# Actin filament-associated protein 1-like 2 (AFAP1L2), Homo sapiens

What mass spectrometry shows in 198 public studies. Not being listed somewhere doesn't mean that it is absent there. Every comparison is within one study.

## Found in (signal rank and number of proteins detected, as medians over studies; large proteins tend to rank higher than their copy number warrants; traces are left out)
NCI-H660 cells  no. 770 of 9500 (1 study)
KURAMOCHI cells  no. 750 of 5100 (1 study)
lentoid bodies  no. 1000 of 8700 (1 study)
HaCaT cells (Homo sapiens with Human alphaherpesvirus 1)  no. 960 of 5800 (1 study)
ACHN cells  no. 760 of 3400 (1 study)
UM-UC-3 cells  no. 850 of 4100 (2 studies, 360 to 1300)
RPTEC/TERT1 cells  no. 770 of 3300 (2 studies, 700 to 840)
trophoblast stem cells  no. 930 of 4400 (1 study)
LM2 cells  no. 1200 of 7100 (1 study)
low-grade serous ovarian carcinoma cell lines  no. 1100 of 5500 (1 study)
pancreatic cancer cell lines  no. 920 of 3500 (1 study)
HaCaT cells  no. 1000 of 3900 (7 studies, 840 to 2400)
embryoid bodies  no. 1100 of 4700 (1 study)
A431/CCKBR cells  no. 1000 of 3500 (1 study)
KYSE-270 cells  no. 1600 of 8300 (1 study)
HK-2 cells (Homo sapiens with Severe acute respiratory syndrome coronavirus 2)  no. 1200 of 4300 (1 study)
Panc-1 cells  no. 1400 of 5900 (7 studies, 710 to 2400)
pancreatic cancer cells  no. 1400 of 6300 (1 study)
SW480 and SW620 cells  no. 1100 of 3700 (1 study)
bladder cancer cell lines  no. 1400 of 4900 (1 study)
MKN45 cells  no. 970 of 2400 (1 study)
bronchial epithelial cells (Homo sapiens with Severe acute respiratory syndrome coronavirus 2)  no. 1400 of 5400 (1 study)
bronchial epithelial cells (Homo sapiens with Severe acute respiratory syndrome-related coronavirus)  no. 1500 of 5400 (1 study)
bronchial epithelial cells  no. 1500 of 5500 (1 study)
C-28/I2 cells  no. 1300 of 3800 (1 study)
Ishikawa cells  no. 1300 of 3900 (1 study)
NUGC-4 cells  no. 1000 of 2300 (1 study)
GAMG cells  no. 1800 of 7000 (2 studies, 1400 to 2300)
OVSAHO cells  no. 1600 of 5000 (1 study)
SCaBER cells  no. 1700 of 5400 (1 study)
SW480 cells  no. 1900 of 6900 (7 studies, 1200 to 2500)
SCC61 cells  no. 1300 of 3300 (1 study)
tumor  no. 1900 of 6200 (1 study)
spleen  no. 1300 of 3200 (1 study)
Hs 766T cells  no. 1200 of 2400 (2 studies, 1100 to 1300)
CD8+ T cells  no. 1300 of 2900 (1 study)
A549 cells (Homo sapiens with Severe acute respiratory syndrome coronavirus 2)  no. 2000 of 6000 (2 studies, 1900 to 2000)
cytotrophoblast progenitor cells  no. 1400 of 2900 (1 study)
VM-Cub-1 cells  no. 1300 of 2400 (1 study)
SW620 cells  no. 2200 of 7200 (2 studies, 1100 to 3300)
Capan-2 cells  no. 1600 of 3700 (2 studies, 700 to 2500)
kidney tubular epithelial cells  no. 2500 of 9200 (1 study)
midbrain organoids  no. 2100 of 6300 (1 study)
SW1990 cells  no. 2300 of 7000 (1 study)
glomerulus  no. 1200 of 1900 (3 studies, 1000 to 2100)
MDA-MB-231 cells  no. 2200 of 6000 (18 studies, middle half 1600 to 3200)
Caki-1 cells  no. 1600 of 3400 (1 study)
PANC-1 and stellate cell co-culture  no. 1300 of 2200 (1 study)
luminal progenitor cells  no. 2200 of 5800 (1 study)
placenta barrier model  no. 2500 of 7000 (1 study)
SQ20B cells  no. 1700 of 3200 (1 study)
SKOV3-IP1 cells  no. 2400 of 6300 (1 study)
thyroid gland  no. 1900 of 4000 (1 study)
SNU-C5 cells (Homo sapiens with Escherichia coli)  no. 2900 of 9100 (1 study)
SNU-C5 cells  no. 2700 of 8000 (1 study)
N/TERT keratinocytes  no. 2100 of 4700 (1 study)
A549 cells (Homo sapiens with Influenza B virus)  no. 2300 of 5300 (1 study)
keratinocytes  no. 2000 of 4200 (5 studies, 910 to 2600)
HGEK-16 gingival keratinocytes (Homo sapiens with Aggregatibacter aphrophilus with Aggregatibacter actinomycetemcomitans)  no. 1800 of 3300 (1 study)
A549 cells (Homo sapiens with Human adenovirus C serotype 5)  no. 2300 of 5600 (1 study)
organotypic epidermis  no. 2600 of 6700 (1 study)
iPSC-derived endothelial cells  no. 2600 of 6700 (1 study)
SCC13 cells  no. 2100 of 4400 (1 study)
brain  no. 2400 of 5700 (2 studies, 1700 to 3200)
skin organoid epidermis  no. 2700 of 7100 (1 study)
CaOV3 cells  no. 2400 of 5000 (1 study)
JSQ-3 cells  no. 1900 of 3300 (1 study)
HGEK-16 gingival keratinocytes  no. 1900 of 3100 (1 study)
kidney cortex  no. 2700 of 6200 (1 study)
HGEK-16 gingival keratinocytes (Homo sapiens with Aggregatibacter aphrophilus)  no. 2000 of 3300 (1 study)
HGEK-16 gingival keratinocytes (Homo sapiens with Aggregatibacter actinomycetemcomitans)  no. 2000 of 3300 (1 study)
OPM-2 cells  no. 3200 of 8100 (1 study)
HPAC cells  no. 2300 of 4300 (2 studies, 1600 to 3000)
SU.86.86 cells  no. 3300 of 7900 (1 study)
HBEC3-KT cells  no. 2600 of 4600 (1 study)
A431 cells  no. 3000 of 6200 (2 studies, 2500 to 3400)
ovarian tumor  no. 3300 of 7300 (3 studies, 3000 to 6000)
foreskin fibroblasts  no. 3600 of 8800 (1 study)
cultured breast cell line  no. 3200 of 6900 (1 study)
embryonic stem cells  no. 3700 of 8900 (1 study)
transplanted colon organoids  no. 3200 of 6700 (1 study)
MFM223 and MDA-MB-231 cells  no. 3300 of 6900 (1 study)
Panc 10.05 cells  no. 3000 of 5500 (1 study)
NCI-H292 cells  no. 3200 of 6000 (1 study)
limbal epithelial stem cells  no. 2700 of 4100 (1 study)
NCI-H1568 cells  no. 3600 of 7200 (1 study)
mammary epithelial and breast cancer cell lines  no. 2800 of 4300 (1 study)
kidney tubulointerstitium  no. 3500 of 6800 (1 study)
HMC3 cells  no. 3900 of 8200 (1 study)
A549 cells  no. 3800 of 7300 (13 studies, middle half 2600 to 4000)
Hs 578T cells  no. 3300 of 5500 (1 study)
sperm  no. 3700 of 6800 (2 studies, 1400 to 5900)
DAOY cells  no. 3800 of 7000 (1 study)
A2780 cells  no. 3200 of 4900 (1 study)
prefrontal cortex  no. 4200 of 8500 (1 study)
head and neck squamous cell carcinoma tumor  no. 4400 of 9200 (1 study)
colon  no. 3500 of 5800 (2 studies, 2400 to 4700)
A375 cells  no. 4000 of 7400 (6 studies, 2200 to 4900)
HPAF-II cells  no. 3300 of 4900 (1 study)
esophagus  no. 3700 of 6000 (1 study)
A549 cells (Homo sapiens with Influenza A virus)  no. 4500 of 8800 (2 studies, 3700 to 5300)
pancreatic tumor  no. 4400 of 8200 (2 studies, 4000 to 4700)
astrocytes  no. 3600 of 5600 (1 study)
OE33 cells  no. 3600 of 5500 (1 study)
OVCAR-3 cells  no. 4500 of 8700 (2 studies, 2500 to 6500)
colorectal tumor  no. 4100 of 7000 (2 studies, 2600 to 5600)
exocrine pancreas  no. 4000 of 6700 (1 study)
induced pluripotent stem cells  no. 5000 of 9600 (1 study)
pancreatic stroma  no. 3700 of 5300 (1 study)
PEO1 cells  no. 4100 of 6300 (1 study)
WM239A cells  no. 4500 of 7200 (1 study)
skin tumor  no. 4400 of 6500 (1 study)
colon organoids  no. 4700 of 7500 (1 study)
KM12SM cells  no. 4500 of 6700 (1 study)
colon goblet cells  no. 4600 of 6800 (1 study)
metastatic pancreatic ductal adenocarcinoma tumor  no. 4600 of 7000 (1 study)
glioblastoma  no. 4500 of 6400 (3 studies, 1600 to 6200)
melanoma  no. 4800 of 7400 (2 studies, 4600 to 5000)
synovial membrane  no. 4700 of 7000 (1 study)
OV231 cells  no. 4800 of 7200 (1 study)
iPSC-derived cardiac cells  no. 4700 of 6800 (1 study)
cultured cancer cells  no. 5200 of 8300 (1 study)
BT-549 cells  no. 5000 of 7500 (1 study)
HT-29 cells  no. 5800 of 9400 (2 studies, 5600 to 6000)
MDA-MB-468 cells  no. 6300 of 11000 (1 study)
LS180 cells  no. 6300 of 11000 (1 study)
HCT116 cells  no. 5900 of 9000 (1 study)
Merkel cell carcinoma xenograft tumor (Homo sapiens with Mus musculus)  no. 7200 of 11000 (1 study)

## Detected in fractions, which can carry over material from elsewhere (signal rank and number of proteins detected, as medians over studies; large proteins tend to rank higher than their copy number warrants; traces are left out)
cerebral cortex, microvessels  no. 820 of 6100 (1 study)

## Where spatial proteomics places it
nucleus (UniProt gives cytoplasm)  CFBE41o- cells
cytosol  A549 cells

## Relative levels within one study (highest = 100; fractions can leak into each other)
upper aerodigestive tract cancer cell lines 100, urinary tract cancer cells 65, esophagus cancer cell lines 59, pancreas cancer cell lines 59, down to autonomic ganglia cancer cell lines 10
HCC1187 cells 100, HCC70 cells 49, HCC1937 cells 32, BT-549 cells 21, down to HCC1569 cells 13
CAL-51 cells 100, MDA-MB-157 cells 57, SUM149PT cells 45, HCC1143 cells 39, down to T47D cells 16
MDA-MB-231 cells 100, MDA-MB-468 cells 53, BT-549 cells 33, HCC1937 cells 33, down to MDA-MB-453 cells 25
embryoid bodies 100, foreskin fibroblasts 27, embryonic stem cells 23
ACHN cells 100, Caki-1 cells 22
KYSE-270 cells 100, SU.86.86 cells 29
HLE cells 100, HLF cells 93, SNU-387 cells 50, PH5CH hepatocytes 9, down to SNU-182 cells 3
A431 cells 100, SK-MEL-2 cells 19, NCI-H1975 cells 13, LPS141 cells 11
PANC-1 cells 100, SW1990 cells 55, HPAC cells 32, Panc 10.05 cells 28, down to AsPC-1 cells 1
GAMG cells 100, A549 cells 11, MCF7 cells 2, Jurkat cells 1
HLE cells 100, HLF cells 92, SNU-387 cells 49, PH5CH cells 9, down to PH5CM-LTb1 cells 1
KURAMOCHI cells 100, OVSAHO cells 40, A2780 cells 28, CaOV3 cells 24, down to JHOC-5 cells 2
MDA-MB-231 cells 100, MCF10A cells 1, BT-549 cells 1

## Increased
cultured human brain endothelial cells | interferon gamma vs untreated | quantified only in Brain IFNγ (n=3)
CT5-3hTERT cancer-associated fibroblast spheroids | luminespib vs DMSO | 1.8x (n=3)
embryoid bodies differentiated from human hi12 iPSCs vs human hi12 induced pluripotent stem cells | embryoid bodies vs iPSCs | 1.5x (n=3)
embryoid bodies differentiated from human H9 embryonic stem cells vs human H9 embryonic stem cells | embryoid body differentiation vs undifferentiated stem cells | 1.3x (n=3)
embryoid bodies differentiated from human HS980 embryonic stem cells vs human HS980 embryonic stem cells | embryoid body differentiation vs undifferentiated stem cells | 4.3x (n=3)
patient-derived GNS166 glioma stem cells cultured as adherent neural stem cell cultures | 5 µM FRB44 vs untreated | 2.6x (n=4)
patient-derived GNS166 glioma stem cells cultured as adherent neural stem cell cultures | 5 µM FRB56 vs untreated | 2.5x (n=4)
cultured human umbilical vein endothelial cells | interferon gamma vs untreated | 8.2x (n=3)
human induced pluripotent stem cells differentiated into keratinocytes in culture | day 17 of differentiation vs day 0 | 2.9x (n=5)
human induced pluripotent stem cells differentiated into keratinocytes in culture | passage 0 vs day 17 of differentiation | 2.5x (n=5)
human MDA-MB-231 breast cancer cells vs human MCF-10A breast epithelial cells | MDA-MB-231 triple-negative breast cancer cells vs non-tumorigenic MCF-10A cells | 67x (n=9)
human MDA-MB-231 triple-negative breast cancer cells | radioresistant vs parental (radiosensitive) | quantified only in radioresistant (n=3)
human PANC-1 pancreatic cancer cells | RMC-7977 (168 h) vs DMSO | 1.5x (n=3)
human SUM159 breast cancer cells | MZ1-resistant vs parental | quantified only in MZ1-resistant (n=4)
human SW620 colorectal adenocarcinoma cells expressing HLA-A*03:01 | chemotherapy vs DMSO | 1.6x (n=3)

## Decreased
human A375 melanoma cells | gemcitabine plus JNK-IN-8 vs gemcitabine alone | 1.6x (n=3)
human A375 melanoma cells | riboflavin-deficient vs 1 µM riboflavin medium, 144 h | 2.2x (n=5)
human A549 lung adenocarcinoma cells | dexamethasone (1 µM, 48 h) vs untreated | 2.3x (n=4)
human A549-ACE2 cells | tubercidin vs DMSO, SARS-CoV-2 infected | quantified only in SARS-CoV-2 DMSO (n=4)
surgically resected breast tissue from patients with triple-negative breast cancer | triple-negative breast tumor vs matched adjacent non-tumor tissue | 1.5x (n=9)
differentiated epithelial cells of human colon organoids grown in vitro vs stem cells of human colon organoids grown in vitro | differentiated cells vs stem cells | 2.2x (n=3)
cultured human cancer cells carrying mutant p53 R273H | p62 knockdown vs control shRNA | 1.5x (n=2)
human EW-7 Ewing sarcoma cells with doxycycline-inducible EWSR1-FLI1 shRNA | doxycycline-induced EWSR1-FLI1 knockdown vs untreated | 1.9x (n=3)
human HCC827 lung adenocarcinoma cells | gefitinib-resistant HCC827/GR vs parental HCC827 | quantified only in HCC827 parental (n=3)
H9 human embryonic stem cells differentiating into induced neurons by NGN2 induction | day 1 vs day 0 of neuronal differentiation | 1.3x (n=2)
H9 human embryonic stem cells differentiating into induced neurons by NGN2 induction | day 2 vs day 0 of neuronal differentiation | 2.1x (n=2)
H9 human embryonic stem cells differentiating into induced neurons by NGN2 induction | day 4 vs day 0 of neuronal differentiation | 6.2x (n=2)
H9 human embryonic stem cells differentiating into induced neurons by NGN2 induction | day 6 vs day 0 of neuronal differentiation | 7.6x (n=2); this study has 3 more such comparisons
human LX-2 hepatic stellate cell line lysates | TGF-β1 vs untreated | 1.7x (n=6)
human MDA-MB-231 breast cancer cells | WEHI-092 (10 µM, 24 h) vs DMSO | 1.6x (n=4)
human MIA PaCa-2 pancreatic cancer cells | JPH203 vs untreated | 2.6x (n=3)
human high-grade serous ovarian cancer cells | BCL2 inhibitor (72 h) vs DMSO | 1.5x (n=3)
human high-grade serous ovarian cancer cells | MEK inhibitor (72 h) vs DMSO | 1.5x (n=3)
human PaTu-8902 pancreatic cancer cells | 500 nM brequinar (7 days) vs DMSO | 1.4x (n=3)
laser-microdissected cells from formalin-fixed prostate tissue of a patient with signet ring cell carcinoma | signet ring carcinoma cells vs non-cancerous epithelial cells | 3.2x (n=3)
human ReNcell neural stem cells differentiated into neurons | day 8 vs day 0 of neuronal induction, 2D culture | 1.5x (n=2)
human ReNcell neural stem cells differentiated into neurons | day 3 vs day 0 of neuronal induction, 3D culture | 1.8x (n=2)
human ReNcell neural stem cells differentiated into neurons | day 18 vs day 0 of neuronal induction, 3D culture | 1.7x (n=2)
human SW620 colorectal adenocarcinoma cells vs human SW480 colorectal adenocarcinoma cells | SW620 vs SW480 cells | 2.6x (n=3)
human SW620 colorectal adenocarcinoma cells | Pladienolide B (1.5 nM, 48 h) vs untreated | 1.4x (n=3)
tissue-engineered human veins | reconditioning with whole blood vs decellularized | 1.5x (n=15)

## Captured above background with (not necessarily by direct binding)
PhastID proximity-labeling streptavidin pull-downs from human A549 cells | wild-type KRAS PhastID pull-down vs no-bait control | 27x (n=3)
PhastID proximity-labeling streptavidin pull-downs from human A549 cells | KRAS G12C PhastID pull-down vs no-bait control | 110x (n=3)
PhastID proximity-labeling streptavidin pull-downs from human A549 cells | KRAS G12D PhastID pull-down vs no-bait control | 49x (n=3)
His-tag pull-downs from cultured human cells | His-VAPA pull-down vs His-GFP alone | 18x (n=4)
anti-ARID1A co-immunoprecipitations from human UROtsa urothelial cells | ARID1A antibody pull-down vs IgG control | 2.5x (n=3)

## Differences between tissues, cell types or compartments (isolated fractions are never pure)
cortical brain tissue of healthy adult humans | isolated cerebral vessels vs bulk cortical tissue | 2.6x higher (n=4)
laser-microdissected epithelial cells from human fallopian tube lesions and high-grade serous carcinoma | FOXJ1-positive vs FOXJ1-negative epithelium | 1.6x lower (n=25)
Homo sapiens | HLE cells vs PH5CH hepatocytes | 9.5x higher (n=3)
Homo sapiens | KURAMOCHI vs OVSAHO cells | 2.5x higher (n=6)
Homo sapiens | KURAMOCHI vs NIHOVCAR3 cells | 38x higher (n=6)
Homo sapiens | KURAMOCHI vs CAOV3 cells | 4.1x higher (n=6)
human SW480 colorectal cancer cells | small extracellular vesicles vs cell lysate | quantified only in SW480 sEV (n=3)
human SW480 colorectal cancer cells | large extracellular vesicles vs cell lysate | quantified only in SW480 lEV (n=3)

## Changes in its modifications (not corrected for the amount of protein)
S334 phosphorylation (Q8N4X5): human ML-1 cells | 10% serum (10 min) vs untreated | 9.4x higher (n=4)
S344 phosphorylation (Q8N4X5): human pluripotent stem cells differentiating into cerebral organoids | 4 days vs 0 min of differentiation | 2.9x higher (n=4)
S344 phosphorylation (Q8N4X5): human pluripotent stem cells differentiating into cerebral organoids | 8 days vs 0 min of differentiation | 12x higher (n=4)
S344 phosphorylation (Q8N4X5): human SW-480 colorectal adenocarcinoma cells | LB-100 (4 µM, 12 h) vs untreated | 3.6x higher (n=4)
S346 phosphorylation (Q8N4X5): human PANC-1 pancreatic carcinoma cells | vvDD-IL2 vaccinia virus infection vs mock | 1.6x higher (n=4)
S484 phosphorylation (Q8N4X5): washed blood platelets from healthy adult volunteers | CRP-XL (10 µg/ml, 5 min) vs resting | 1.6x higher (n=5)
S484 phosphorylation (Q8N4X5): human HaCaT cells | 10% serum (10 min) vs untreated | 4.3x higher (n=4)
S484 phosphorylation (Q8N4X5): human MIA PaCa-2 cells | 10% serum (10 min) vs untreated | 1.8x higher (n=4)
S484 phosphorylation (Q8N4X5): human SW-480 colorectal adenocarcinoma cells | LB-100 (4 µM, 12 h) vs untreated | 4.8x higher (n=4)
S651 phosphorylation (Q8N4X5): human SW-480 colorectal adenocarcinoma cells | LB-100 (4 µM, 12 h) vs untreated | 2.7x higher (n=4)
S767 phosphorylation (Q8N4X5): human ML-1 cells | 10% serum (10 min) vs untreated | 2.1x lower (n=4)
S767 phosphorylation (Q8N4X5): human SW-480 colorectal adenocarcinoma cells | LB-100 (4 µM, 12 h) vs untreated | 2.1x higher (n=4)
S796 phosphorylation (Q8N4X5): human A549 cells | HBSS starvation (1 h) vs fed DMEM | 2x higher (n=6)
S796 phosphorylation (Q8N4X5): human PANC-1 pancreatic carcinoma cells | vvDD-IL2 vaccinia virus infection vs mock | 1.9x higher (n=4)
T284 phosphorylation (Q8N4X5): human SW-480 colorectal adenocarcinoma cells | LB-100 (4 µM, 12 h) vs untreated | 3.8x higher (n=4)
T541 phosphorylation (Q8N4X5): human PANC-1 pancreatic carcinoma cells | vvDD-IL2 vaccinia virus infection vs mock | 1.9x lower (n=4)
T541 phosphorylation (Q8N4X5): human SW-480 colorectal adenocarcinoma cells | LB-100 (4 µM, 12 h) vs untreated | 1.9x higher (n=4)
T635 phosphorylation (Q8N4X5): human NCI-H358 lung cancer cells | MRTX1257 (72 h) vs DMSO | 1.4x higher (n=4)
T635 phosphorylation (Q8N4X5): human HaCaT cells | 10% serum (10 min) vs untreated | 4.7x lower (n=4)
Y413 phosphotyrosine (Q8N4X5): orthotopic xenograft tumours of human HPAF-II pancreatic cancer cells in NSG mice | ETC-159 (56 h) vs vehicle | quantified only in vehicle (n=5)